TFAM-FLAG pull-down from mouse heart mitochondria at 150 mM NaCl compared with wild-type controls

TFAM binds and compacts mitochondrial DNA and is the core protein of mitochondrial nucleoids. FLAG-tagged TFAM, expressed from a bacterial artificial chromosome in transgenic mice, was captured with anti-FLAG beads from detergent-lysed crude heart mitochondria in the high-salt buffer (150 mM NaCl). Wild-type mice without the tag, processed identically, show which proteins bind the beads nonspecifically.

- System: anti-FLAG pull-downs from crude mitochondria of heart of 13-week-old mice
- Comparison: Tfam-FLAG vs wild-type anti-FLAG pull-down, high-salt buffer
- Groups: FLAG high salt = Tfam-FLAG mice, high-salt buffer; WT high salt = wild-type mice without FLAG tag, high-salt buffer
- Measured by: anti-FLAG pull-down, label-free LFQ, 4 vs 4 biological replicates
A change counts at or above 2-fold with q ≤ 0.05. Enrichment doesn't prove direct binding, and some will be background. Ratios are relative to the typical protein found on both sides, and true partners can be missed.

Of 551 proteins tested, 41 were enriched.

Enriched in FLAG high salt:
- Tfam; 26-fold, 4/4 agree
- Rpl4; 23-fold, 4/4 agree

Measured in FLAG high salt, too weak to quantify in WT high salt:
- Rpl7; 4/4 replicates
- Rpl6; 4/4 replicates
- Rpl18; 4/4 replicates
- Ssbp1; 4/4 replicates
- H2ac7/Hist1h2ao/Hist1h2ap/…; 4/4 replicates
- Rpl12; 4/4 replicates
- Rpl14; 4/4 replicates
- Rpl13; 4/4 replicates
- Rplp0; 4/4 replicates
- Mrps26; 4/4 replicates
- Rpl10a; 4/4 replicates
- Mrps15; 4/4 replicates
- Rpl13a; 4/4 replicates
- Coq10a; 4/4 replicates
- Mtres1; 4/4 replicates
- C1qbp; 4/4 replicates
- Rps8; 4/4 replicates
- Mrpl41; 4/4 replicates
- Rpl27; 4/4 replicates
- Chmp4b; 4/4 replicates
- Rps9; 4/4 replicates
- Rpl21; 4/4 replicates
- Clpx; 4/4 replicates
- Polrmt; 4/4 replicates
- Rps2; 4/4 replicates
- Rpl28; 4/4 replicates
- Rps16; 4/4 replicates
- Rpl18a; 4/4 replicates
- Nubpl; 4/4 replicates
- Ndufa7; 4/4 replicates
- Acad10; 4/4 replicates
- Dhx30; 4/4 replicates
- Mrpl21; 4/4 replicates
- Rpl32; 4/4 replicates
- Opa3; 4/4 replicates
- Acot13; 4/4 replicates
- Polg; 4/4 replicates
- Mrpl32; 4/4 replicates
- Rps13; 4/4 replicates

Nucleoid-linked proteins such as SSBP1 and the mitochondrial protease chaperone CLPX are recovered together with several mitoribosomal subunits. A large set of cytosolic 60S ribosomal proteins and a histone H2A are also enriched. Crude mitochondria carry cytosolic and nuclear contaminants, and these nucleic-acid-rich complexes may be bridged to TFAM through DNA or RNA.